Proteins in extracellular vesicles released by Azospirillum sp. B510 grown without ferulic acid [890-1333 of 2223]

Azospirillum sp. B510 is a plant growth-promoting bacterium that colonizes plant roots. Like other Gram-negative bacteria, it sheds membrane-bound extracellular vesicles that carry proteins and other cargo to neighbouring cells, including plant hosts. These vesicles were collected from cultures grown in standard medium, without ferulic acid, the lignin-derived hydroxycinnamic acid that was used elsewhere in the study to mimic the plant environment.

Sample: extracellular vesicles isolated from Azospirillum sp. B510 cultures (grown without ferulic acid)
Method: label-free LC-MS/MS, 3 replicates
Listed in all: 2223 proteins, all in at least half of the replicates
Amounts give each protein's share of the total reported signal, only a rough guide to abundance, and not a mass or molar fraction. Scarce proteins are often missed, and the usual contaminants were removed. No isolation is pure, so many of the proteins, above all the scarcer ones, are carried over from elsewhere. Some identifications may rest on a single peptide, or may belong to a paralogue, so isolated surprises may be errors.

gene	description	share (ppm)	detected in
FZ029_05765	DUF934 domain-containing protein	46	3/3
AZL_011040	Multicopper oxidase	46	2/3
AZL_b05130	NAD_binding_9 domain-containing protein	46	3/3
D3877_18960	Acetyl-CoA C-acetyltransferase	46	3/3
AZL_018550	CoA-binding domain-containing protein	46	3/3
AZL_f00430	Aldo_ket_red domain-containing protein	46	3/3
CRT60_33075	Transcriptional regulator	46	3/3
AZL_b05820	Periplasmic binding protein/LacI transcriptional regulator	45	3/3
uup	ATP-binding protein Uup	45	3/3
AZL_b03890	Urea carboxylase	45	3/3
AZL_019910	N6_Mtase domain-containing protein	45	3/3
E6C72_19590	Response regulator transcription factor	45	3/3
AZL_f00380	TPR repeat protein	45	3/3
AZL_002600	DLH domain-containing protein	45	3/3
rlmE	Ribosomal RNA large subunit methyltransferase E	44	3/3
ldh	L-lactate dehydrogenase	44	3/3
SAMN02982917_0522	Two-component system, cell cycle response regulator CtrA	44	3/3
serB	Phosphoserine phosphatase	44	3/3
parE	DNA topoisomerase 4 subunit B	44	3/3
pdxK	Pyridoxal kinase PdxY	43	3/3
AZL_f00360	TPR repeat-containing protein	43	2/3
AZL_a00280	Polar amino acid transport system substrate-binding protein	43	3/3
smpB	SsrA-binding protein	43	3/3
truB	tRNA pseudouridine synthase B	43	3/3
ubiE	Ubiquinone/menaquinone biosynthesis C-methyltransferase UbiE	43	3/3
AZL_b03020	Peptidase C14	43	3/3
nuoB	NADH-quinone oxidoreductase subunit B	43	3/3
hslO	Molecular chaperone Hsp33	43	3/3
CHT98_03470	ABC transporter substrate-binding protein	43	3/3
AZL_c04120	Oxidoreductase	43	3/3
AZL_010690	DUF882 domain-containing protein	43	2/3
TSH20_04025	Short-chain dehydrogenase	42	3/3
AZL_e03260	Isoquinoline 1-oxidoreductase, beta subunit	42	3/3
AZL_026230	LPS-assembly lipoprotein	42	2/3
AZL_010820	Two-component response regulator	42	3/3
AZL_c01440	Carboxymethylenebutenolidase	42	2/3
AZL_025130	Nucleoid-associated protein AZL_025130	42	3/3
modA	Molybdate transport system substrate-binding protein	42	3/3
FZ942_03250	S41 family peptidase	41	3/3
AZL_017810	Type VI secretion system tube protein Hcp	41	3/3
thy1	Flavin-dependent thymidylate synthase	41	2/3
AZL_a03440	Chitooligosaccharide deacetylase	41	3/3
AZL_a10140	Polar amino acid transport system substrate-binding protein	41	3/3
frc	Formyl-CoA:oxalate CoA-transferase	41	3/3
AZL_c03410	DUF4412 domain-containing protein	41	3/3
AZL_028230	Creatininase	41	3/3
sun	Sun protein	40	3/3
metF	Methylenetetrahydrofolate reductase	40	3/3
pdxH	Pyridoxine/pyridoxamine 5'-phosphate oxidase	40	3/3
AZL_021200	Carboxymethylenebutenolidase	40	3/3
TSO221_01070	Dihydropyrimidine dehydrogenase	40	2/3
AZL_028020	Polar amino acid transport system substrate-binding protein	40	3/3
AZL_a03040	ABC transporter periplasmic substrate-binding protein	40	3/3
EJ913_00370	Aminopeptidase P family protein	40	2/3
AZL_018680	Two-component response regulator modulated diguanylate cyclase	40	3/3
E6C67_35975	Ig-like_bact domain-containing protein	40	3/3
AZL_f00160	Glycosyltransferase	40	2/3
TSH64_24130	Phosphomethylpyrimidine kinase	39	3/3
AZL_020650	5-oxoprolinase (ATP-hydrolyzing)	39	3/3
AZL_b04200	Endoribonuclease L-PSP	39	3/3
speF	Ornithine decarboxylase	39	3/3
glnE	Bifunctional glutamine synthetase adenylyltransferase/adenylyl-removing enzyme	39	3/3
grpE	Protein GrpE	39	3/3
cytB	Cytochrome b	39	3/3
AZL_c00130	HEAT repeat domain-containing protein	38	3/3
AZL_004010	HemY_N domain-containing protein	38	3/3
yjfH	RNA methyltransferase	38	3/3
AZL_f01030	Lipopolysaccharide transport system ATP-binding protein	38	3/3
AZL_f00290	DUF1501 domain-containing protein	37	3/3
SAMN05880556_102173	2-hydroxychromene-2-carboxylate isomerase	37	2/3
eda	2-dehydro-3-deoxyphosphogluconate aldolase	37	3/3
dxr	1-deoxy-D-xylulose 5-phosphate reductoisomerase	37	3/3
AZL_a04130	Nicotinate phosphoribosyltransferase	36	3/3
livG	Branched-chain amino acid transport system ATP-binding protein	36	3/3
AZL_d02240	Endo/exonuclease/phosphatase domain-containing protein	36	3/3
kdsB	3-deoxy-manno-octulosonate cytidylyltransferase	36	2/3
AZL_f01730	ParA family protein	36	3/3
AZL_d03040	Chemotaxis CheW	36	3/3
AZL_013270	Acetylpolyamine aminohydrolase	36	3/3
TSO5_10365	D-3-phosphoglycerate dehydrogenase	36	3/3
AZL_002570	Nucleoside-diphosphate sugar epimerase	35	3/3
VY88_12380	Acetoin catabolism protein X	35	3/3
AZL_013900	PIN_12 domain-containing protein	35	3/3
AZL_b01990	AMP-dependent synthetase and ligase	35	3/3
AZL_d02690	Secretion protein	35	3/3
spoVC	Peptidyl-tRNA hydrolase	35	3/3
AZL_c03420	Serine/arginine repetitive matrix protein 2	35	3/3
AZL_d03790	Restriction endonuclease	35	3/3
AZL_a10040	Osmoprotectant transport system substrate-binding protein	35	3/3
SAMN05880556_101664	Pyruvate dehydrogenase E1 component subunit beta	35	3/3
engB	Probable GTP-binding protein EngB	35	3/3
AZL_f00610	D,D-heptose 1,7-bisphosphate phosphatase	35	2/3
prfA	Peptide chain release factor 1	35	3/3
SAMN02982994_4118	Transcriptional regulator, MucR family	35	3/3
E6C67_30155	ABC transporter substrate-binding protein	35	3/3
TSO221_21645	Uridine kinase	35	3/3
nuoI	NADH-quinone oxidoreductase subunit I	35	3/3
TSO221_30320	Flagellar biosynthesis protein FlgG	35	3/3
dnaE	DNA-directed DNA polymerase	35	3/3
argK	LAO/AO transport system kinase	34	3/3
panB	3-methyl-2-oxobutanoate hydroxymethyltransferase	34	3/3
flgD	Basal-body rod modification protein FlgD	34	3/3
AZL_004150	Lipoprotein	34	3/3
AZL_d04840	DUF3102 domain-containing protein	34	3/3
cysH	Adenosine 5'-phosphosulfate reductase	34	3/3
xdhC	Xanthine dehydrogenase accessory factor	34	3/3
folD	Bifunctional protein FolD	34	3/3
gmk	Guanylate kinase	34	3/3
purS	Phosphoribosylformylglycinamidine synthase subunit PurS	34	3/3
ivd	Isovaleryl-CoA dehydrogenase	34	3/3
AZL_020060	Alpha/beta hydrolase	34	3/3
AZL_007220	4Fe-4S ferredoxin, iron-sulfur binding	34	2/3
AZL_016500	DNA-binding two-component response regulator	33	3/3
livF	Branched-chain amino acid transport system ATP-binding protein	33	3/3
AZL_014980	Inositol-1-monophosphatase	33	3/3
phaZ	Poly(3-hydroxybutyrate) depolymerase	33	2/3
FBZ83_104133	histidine kinase	33	3/3
sp[8]		33	3/3
hflX		33	3/3
AZL_a03730	LprI domain-containing protein	33	2/3
glgA	Glycogen synthase	33	3/3
metX	Homoserine O-acetyltransferase	32	3/3
AZL_025370	Structural protein	32	3/3
VY88_21490	UPF0234 protein VY88_21490	32	3/3
rsmC	rRNA (Guanine-N2-)-methyltransferase	32	3/3
hemH	Ferrochelatase	32	3/3
AZOLI_2293	Lipoprotein	32	2/3
fabK	Enoyl-[acyl carrier protein] reductase II	32	3/3
AZL_b01220	Transcriptional regulator	31	3/3
AZL_d01730	SnoaL-like domain-containing protein	31	3/3
DEW08_12170	Homospermidine synthase	31	2/3
AZL_a00580	Hemolysin-type calcium-binding protein	31	2/3
AZL_c01360	Polar amino acid transport system substrate-binding protein	31	3/3
codA	Cytosine deaminase	30	3/3
AZL_e02680	Outer membrane protein	30	3/3
atpC	ATP synthase epsilon chain	30	3/3
ilvE	Probable branched-chain-amino-acid aminotransferase	30	3/3
deoA	Thymidine phosphorylase	30	3/3
AZL_009290	ABC transporter ATP-binding protein	30	3/3
trmB	tRNA (guanine-N(7)-)-methyltransferase	30	2/3
FZ029_04680	CREA protein	30	3/3
moeA	Molybdopterin molybdenumtransferase	30	3/3
AZL_002250	Type III restriction enzyme res subunit	30	3/3
rbsK	Ribokinase	30	3/3
TSO5_24775	Mucin-associated surface protein	30	3/3
FZ029_32105	Parallel beta-helix repeat protein	30	3/3
cysD	Sulfate adenylyltransferase subunit 2	30	3/3
AZL_004840	Iron complex transport system ATP-binding protein	30	3/3
AZL_026040	Glyoxylate reductase (NADP+)	29	2/3
idh	Isocitrate dehydrogenase	29	3/3
AZL_b05000	PTS system glucose-specific EIICB component	29	3/3
AZL_005590	Branched-chain amino acid transport system substrate-binding protein	29	3/3
ybaX	7-cyano-7-deazaguanine synthase	29	3/3
TSH20_02545	Thioredoxin	29	3/3
AZL_025360	Peptidase S74 domain-containing protein	29	3/3
yfcB	50S ribosomal protein L3 glutamine methyltransferase	29	2/3
cynT	Carbonic anhydrase	29	3/3
AZL_012980	Threonyl/alanyl tRNA synthetase SAD	29	3/3
AZL_017820	Chaperone protein	29	3/3
argE	Acetylornithine deacetylase	29	3/3
TSH20_29640	Glutamate:protein symporter	29	3/3
TSH58p_22605	AAA family ATPase	29	2/3
AZL_000790	RHH_4 domain-containing protein	28	3/3
AZL_019600	Chemotaxis protein CheZ	28	3/3
ddl	D-alanine--D-alanine ligase	28	3/3
AZL_026090	Fatty-acyl-CoA synthase	28	3/3
AZL_d01250	DUF4347 domain-containing protein	28	3/3
AZL_009120	UPF0178 protein AZL_009120	28	3/3
fumA	Fumarate hydratase class I	28	3/3
SAMN02982994_3537	Pyruvate, phosphate dikinase	28	3/3
rip1	Ubiquinol-cytochrome c reductase iron-sulfur subunit	28	3/3
hemZ	Coproporphyrinogen-III oxidase	28	2/3
iolG	Myo-inositol 2-dehydrogenase	28	2/3
AZL_f01720	TPR repeat-containing protein	28	2/3
TSH64_29990	Iron ABC transporter substrate-binding protein	28	3/3
AZL_a02310	DNA-binding two-component response regulator	28	2/3
aroE	Shikimate dehydrogenase (NADP(+))	28	3/3
FBZ85_107172	Pyruvate kinase	28	3/3
D3877_26090	Flagellin	28	3/3
tatA	Sec-independent protein translocase protein TatA	28	3/3
alr	Alanine racemase	28	2/3
secF	Protein-export membrane protein SecF	28	3/3
rsmA	Ribosomal RNA small subunit methyltransferase A	28	3/3
TSA6c_30735	Flagellin	27	3/3
tgt	Queuine tRNA-ribosyltransferase	27	3/3
cyoA	Ubiquinol oxidase polypeptide II	27	3/3
AZL_002350	Aspartate racemase	27	3/3
proB	Glutamate 5-kinase	27	3/3
TSH20_26000	Toluene tolerance protein	27	3/3
AZL_000010	Putative pyruvate, phosphate dikinase regulatory protein	27	3/3
AZL_f01410	DUF4422 domain-containing protein	27	3/3
metB	Cystathionine gamma-synthase	26	2/3
AZL_e00440	Glycosyltransferase	26	2/3
AZL_d02650	Transposase	26	3/3
ubiH	2-octaprenyl-6-methoxyphenol hydroxylase	26	3/3
hemL	Glutamate-1-semialdehyde 2,1-aminomutase	26	3/3
EJ913_07845	PPC domain-containing protein	26	3/3
ecm4	Glutathione S-transferase	26	2/3
fnr	CRP/FNR family transcriptional regulator	26	3/3
AZL_e00200	Transcriptional regulator	26	2/3
AZL_a02280	3-methylcrotonyl-CoA carboxylase alpha subunit	26	2/3
AZL_016700	DUF2934 domain-containing protein	26	3/3
A6A40_23090	DUF5610 domain-containing protein	25	2/3
TSO221_10645	Cobalamin adenosyltransferase	25	2/3
AZL_e03000	Acyl-CoA synthetase	25	3/3
AZOLI_1881	Stringent starvation protein B	25	3/3
ocd	Ornithine cyclodeaminase	25	3/3
EJ913_01450	Phospho-2-dehydro-3-deoxyheptonate aldolase	25	3/3
AZL_002170	LprI domain-containing protein	25	3/3
tuf	Elongation factor Tu	25	3/3
AZL_e01740	Cytokinin riboside 5'-monophosphate phosphoribohydrolase	25	3/3
CRT60_16325	Cytochrome c family protein	25	3/3
TSA6c_01845	Phage tail protein	25	3/3
EJ903_18490	Cytochrome c-type protein	25	3/3
ureA	Urease subunit gamma	24	3/3
SAMN02982917_4273	Amino acid ABC transporter substrate-binding protein, PAAT family	24	2/3
fliE	Flagellar hook-basal body complex protein FliE	24	3/3
AZL_b00120	Protein	24	3/3
mnmG	tRNA uridine 5-carboxymethylaminomethyl modification enzyme MnmG	24	3/3
gloA	Lactoylglutathione lyase	24	3/3
VY88_20285	UPF0262 protein VY88_20285	24	3/3
AZL_c02740	NPCBM domain-containing protein	24	3/3
ptsP	phosphoenolpyruvate--protein phosphotransferase	24	3/3
mutL	DNA mismatch repair protein MutL	24	2/3
AZL_025300	Molybdopterin binding domain protein	24	3/3
TSA6c_18005	Helix-turn-helix domain-containing protein	24	3/3
AZL_002150	RHH_4 domain-containing protein	23	3/3
AZL_a04430	NOG1_N domain-containing protein	23	2/3
yhdJ	Methyltransferase	23	3/3
AZL_f01240	Nucleotide-sugar dehydrogenase	23	2/3
AZL_a04890	MmgE/PrpD family protein	23	3/3
AZL_a05580	Enoyl-CoA hydratase	23	3/3
AZL_023560	FAD-binding oxidoreductase	23	3/3
AZOBR_p470078	CHAT domain-containing protein	23	3/3
AZL_a03220	Transposase	23	3/3
ycbY	N6-adenine-specific DNA methylase	23	3/3
AZL_a02260	3-methylcrotonyl-CoA carboxylase beta subunit	23	3/3
TSO221_00010	Precorrin-3B methylase	23	3/3
AZL_014060	3-hydroxyisobutyryl-CoA hydrolase	23	3/3
AZL_f01390	dTDP-4-dehydrorhamnose reductase	23	3/3
VY88_06135	Dienelactone hydrolase	22	3/3
FZ029_32505	ATP-binding cassette domain-containing protein	22	3/3
hypD	Hydrogenase maturation factor	22	2/3
AZL_c00540	FAD-dependent oxidoreductase	22	3/3
TSO352_11995	PDDEXK_1 domain-containing protein	22	2/3
FZ983_12550	DUF4167 domain-containing protein	22	2/3
AZL_d04730	Aldo_ket_red domain-containing protein	22	3/3
aarF	Ubiquinone biosynthesis protein	22	3/3
DEW08_04600	Class I fructose-bisphosphate aldolase	22	2/3
TSH64_12500	Transcriptional regulator	22	3/3
AZL_012780	Flavin reductase	21	2/3
A6A40_12135	Thioredoxin domain-containing protein	21	3/3
AZL_012690	VOC domain-containing protein	21	2/3
AZL_001180	Rhodanese domain-containing protein	21	3/3
AZL_006460	histidine kinase	21	2/3
AZL_007600	Glutamate--cysteine ligase	21	3/3
AZL_a06470	TPR repeat-containing protein	21	3/3
AZL_004550	4HBT domain-containing protein	21	3/3
SAMN02982917_0168	Chromosome partitioning protein	21	3/3
AZL_023700	DsbA oxidoreductase	21	3/3
rlmN	Dual-specificity RNA methyltransferase RlmN	21	3/3
AZOLI_3099	Polymer-forming cytoskeletal protein	21	2/3
dapE	Succinyl-diaminopimelate desuccinylase	21	3/3
AZL_e01410	Beta-glucosidase	21	2/3
AZL_009140	PilZ domain-containing protein	20	3/3
tatD	Mg-dependent DNase	20	3/3
AZL_001920	NADPH-dependent FMN reductase	20	3/3
AZL_a08190	Alanine racemase domain-containing protein	20	3/3
AZL_000340	Histidine kinase	20	3/3
AZL_014510	DUF815 domain-containing protein	20	2/3
AZL_b06140	DUF1302 domain-containing protein	20	3/3
nudC	NAD(+) diphosphatase	20	2/3
AZL_022930	Isoprenoid biosynthesis protein	20	3/3
AZL_b05370	Transposase	20	2/3
D3877_08610	TilS_C domain-containing protein	20	2/3
AZL_007850	Metal-binding protein	20	2/3
AZL_c00430	Aminotransferase	20	3/3
FZ983_21815	DNA-binding protein	20	3/3
FZ029_17110	Tetratricopeptide repeat protein	20	2/3
recN	DNA repair protein RecN	20	3/3
SAMN05880556_102323	Hydroxymethylglutaryl-CoA lyase	20	2/3
bhmT	Betaine-homocysteine S-methyltransferase	20	3/3
AZL_d02820	Peptidase A1 domain-containing protein	20	3/3
def	Peptide deformylase	19	3/3
AZL_002280	MBL fold metallo-hydrolase	19	3/3
AZL_d04630	Phenazine biosynthesis protein	19	3/3
AZL_d00060	DUF2491 family protein	19	2/3
AZL_011760	NYN domain-containing protein	19	2/3
AZL_000710	Phosphoenolpyruvate-protein phosphotransferase	19	3/3
E6C72_07095	MaoC family dehydratase	19	3/3
AZL_000300	Bax inhibitor-1/YccA family protein	19	3/3
AZL_e01890	Secreted protein	19	3/3
AZL_b03480	Adenine specific DNA methyltransferase	19	3/3
TSH58p_16185	Inositol-1-monophosphatase	19	2/3
AZL_e03120	Methylaspartate ammonia-lyase	19	3/3
ygcA	RNA methyltransferase	19	3/3
xylA	Xylose isomerase	19	3/3
AZL_016480	PBPb domain-containing protein	19	3/3
FZ983_15195	D-aminoacylase	19	2/3
FZ942_04635	5-oxoprolinase	19	3/3
aguA	Putative agmatine deiminase	18	3/3
AZL_027350	Nucleotidyltransferase	18	3/3
AZL_e02350	UPF0313 protein AZL_e02350	18	3/3
mfd	Transcription-repair-coupling factor	18	2/3
AZL_c00150	HEAT repeat domain-containing protein	18	3/3
AZL_c02560	Peptidase_M75 domain-containing protein	18	3/3
ftsA	Cell division protein FtsA	18	2/3
D3877_16815	Tim44 domain-containing protein	18	2/3
cutM	Carbon-monoxide dehydrogenase medium subunit	18	3/3
AZL_006270	DUF4261 domain-containing protein	18	3/3
AZL_004360	Thiamine pyrophosphokinase	18	3/3
ispF	Bifunctional enzyme IspD/IspF	18	3/3
AZL_024810	Phage tail tape measure protein	18	3/3
AZL_007120	Galactosyltransferase	18	2/3
mutS	DNA mismatch repair protein MutS	18	3/3
AZL_d03970	Polyketide synthase	18	3/3
AZL_004350	Cytochrome C	18	3/3
ABAZ39_22710	Archaeal PaREP1/PaREP8 family	18	3/3
AZL_d00440	Spore coat protein	18	2/3
ABAZ39_09140	UPF0335 protein ABAZ39_09140	18	3/3
AZL_c00890	Secreted protein	17	3/3
AZL_011970	Protein phosphatase CheZ	17	3/3
FBZ83_102548	3-hydroxyacyl-CoA dehydrogenase	17	3/3
sp[17]		17	3/3
CRT60_25885	Chemotaxis protein	17	3/3
FZ942_32820	LLM class flavin-dependent oxidoreductase	17	2/3
rpe	Ribulose-phosphate 3-epimerase	17	2/3
AZL_008170	HTH iclR-type domain-containing protein	17	2/3
FHW79_004090	Rrf2 family iron-sulfur cluster assembly transcriptional regulator	17	2/3
msrA	Peptide methionine sulfoxide reductase MsrA	17	2/3
SAMN02982994_4565	Putative serine protein kinase, PrkA	17	3/3
pncB	Nicotinate phosphoribosyltransferase	17	3/3
uxaC	Uronate isomerase	17	2/3
sbcC	Exonuclease	17	3/3
AZL_b05410	NlpC/P60 domain-containing protein	17	2/3
AZL_019120	Type II toxin-antitoxin system RelE/ParE family toxin	17	2/3
AZL_004940	Putative periplasmic binding protein	17	3/3
SAMN02982917_4557	Dihydrolipoyl dehydrogenase	17	3/3
AZL_002530	tRNA-uridine aminocarboxypropyltransferase	17	3/3
VY88_00315	Molybdopterin-guanine dinucleotide biosynthesis protein B	17	3/3
AZL_025860	HRDC domain-containing protein	17	3/3
DEW08_23855	phosphoserine transaminase	17	2/3
AZL_a03170	MaoC domain protein dehydratase	16	3/3
AZL_005110	Diguanylate cyclase	16	3/3
AZL_021990	NAD-dependent epimerase/dehydratase	16	2/3
AZL_026470	Sugar phosphatase	16	3/3
acd	Acyl-CoA dehydrogenase	16	3/3
ispB	Octaprenyl-diphosphate synthase	16	2/3
VY88_32595	Spermidine/putrescine ABC transporter substrate-binding protein	16	3/3
TSO221_03175	HTH cro/C1-type domain-containing protein	16	2/3
nth	Endonuclease III	16	3/3
TSH20_20850	Beta-lactamase	16	2/3
AZL_026390	Fumarylacetoacetat hydroxylase	16	3/3
FHW79_000540	Transcriptional regulator with XRE-family HTH domain	16	2/3
adk	Adenylate kinase	16	3/3
AZL_000640	Two-component response regulator	16	3/3
AZL_b00610	D-3-phosphoglycerate dehydrogenase-like protein	16	2/3
FZ942_08545	Threonine synthase	16	2/3
AZL_027410	CRISPR-associated protein	16	3/3
glk	Glucokinase	16	2/3
AZL_005120	DUF2336 domain-containing protein	16	2/3
EJ913_24135	MucR family transcriptional regulator	16	2/3
hrpB	ATP-dependent helicase	16	2/3
tmk	Thymidylate kinase	16	2/3
AZL_005040	Acyl-CoA dehydrogenase	16	3/3
AZL_017170	Two-component response regulator	16	3/3
TSO5_04060	cytochrome-c oxidase	15	2/3
AZL_000080	Thioredox_DsbH domain-containing protein	15	2/3
btuR	Corrinoid adenosyltransferase	15	3/3
AZL_016290	EAL domain-containing protein	15	3/3
AZL_010970	ATP-dependent DNA ligase	15	2/3
AZL_006120	Alpha/beta hydrolase	15	3/3
TSO352_25680	NADH-quinone oxidoreductase subunit J	15	3/3
AZL_007560	Peptidase C51 domain-containing protein	15	2/3
cas9	CRISPR-associated endonuclease Cas9	15	2/3
AZL_025380	ddrB-ParB domain-containing protein	15	3/3
AZL_004440	Long-chain-fatty-acid--CoA ligase	15	3/3
nuoL	NADH-quinone oxidoreductase subunit L	15	2/3
D3093_33370	Type IV pilus biogenesis protein PilP	15	3/3
holB	DNA polymerase III subunit delta	15	3/3
D3869_13670	IS630 family transposase	15	3/3
AZOLI_p30012	Beta-glucosidase	15	3/3
uppS	Isoprenyl transferase	15	2/3
flgI	Flagellar P-ring protein	15	2/3
AZL_023190	Phosphoethanolamine N-methyltransferase	15	3/3
TSH20_02835	RNA methyltransferase	15	2/3
A6A40_20380	Flagellar basal body protein	15	2/3
AZL_019190	Malonyl-CoA decarboxylase	15	3/3
SAMN02982917_2466	Iron-sulfur cluster assembly protein	15	3/3
guaC	GMP reductase	15	3/3
AZOLI_p10602	Flagellar basal body protein	15	3/3
apt	Adenine phosphoribosyltransferase	15	2/3
AZL_024900	Rubrerythrin family protein	14	3/3
EJ913_20625	MerR family DNA-binding transcriptional regulator	14	2/3
SAMN02982994_2691	Methyl-accepting chemotaxis sensory transducer with Pas/Pac sensor	14	3/3
AZL_016970	HD domain-containing protein 3	14	3/3
ggt	Glutathione hydrolase proenzyme	14	3/3
glgX	Glycogen debranching protein GlgX	14	3/3
AZL_b02920	SSU ribosomal protein S30P / sigma 54 modulation protein	14	3/3
SAMN02982917_3130	Thioredox_DsbH domain-containing protein	14	3/3
abc1	AarF domain-containing kinase	14	3/3
TSO352_17205	IMP dehydrogenase	14	3/3
AZL_027390	Type I-U CRISPR-associated protein Cas5/Cas6	14	3/3
FZ029_01650	Aminopeptidase P family protein	14	3/3
AZL_000820	SRPBCC family protein	14	3/3
AZL_006910	Lipoprotein	14	3/3
murB	UDP-N-acetylenolpyruvoylglucosamine reductase	14	3/3
TSH20_10480	Chromosome partitioning protein	14	3/3
dpo	DNA polymerase bacteriophage-type	14	2/3
AZL_017320	Protein	14	2/3
AZL_b05860	Deoxyribose mutarotase	14	2/3
AZL_a04260	DUF3558 domain-containing protein	14	3/3
nagZ	Beta-N-acetylhexosaminidase	14	3/3
SAMN02982917_4469	Uncharacterized conserved protein, circularly permuted ATPgrasp superfamily	14	2/3
AZL_027030	Acetoacetate decarboxylase	14	3/3
FBZ83_108274	23S rRNA (Cytidine2498-2'-O)-methyltransferase	14	3/3
SAMN02982994_3031	Nucleoside-binding protein	14	2/3
AZL_002640	DUF4424 domain-containing protein	14	2/3
AZL_c04650	ATP-binding protein	14	3/3
AZL_023550	Transposase	14	3/3
AZL_e02670	Two-component response regulator	14	3/3
mtlE	Sorbitol/mannitol transport system substrate-binding protein	14	3/3
EJ913_16320	Flagellar hook-associated protein 2	13	3/3
thdF	tRNA modification GTPase MnmE	13	3/3
glxK	Glycerate kinase	13	3/3
AZL_b06310	histidine kinase	13	3/3
nadR	Nicotinamide-nucleotide adenylyltransferase	13	3/3
rpfG	Two-component system response regulator	13	3/3
pip	Proline iminopeptidase	13	2/3
sbp	Sulfate transport system substrate-binding protein	13	3/3
AZL_b01490	Dioxygenase subunit alpha	13	3/3
AZL_001790	Peptidase_S24 domain-containing protein	13	3/3
AZL_f01570	Sel1 repeat family protein	13	2/3
AZL_002180	Transcriptional regulator	13	3/3
queF	NADPH-dependent 7-cyano-7-deazaguanine reductase	13	3/3
SAMN02982994_4888	Flagellin	13	3/3
FZ029_05740	Sulfate adenylyltransferase subunit 2	13	3/3
AZL_b02150	2-nitropropane dioxygenase	13	3/3
AZL_000860	CHAT domain-containing protein	13	3/3
E6C72_14325	6,7-dimethyl-8-ribityllumazine synthase	13	3/3
CRT60_03155	Hydantoinase_B domain-containing protein	13	3/3
AZL_022660	histidine kinase	13	3/3
AZL_a02710	Abhydrolase domain-containing protein 11	13	3/3
ald	Alanine dehydrogenase	13	3/3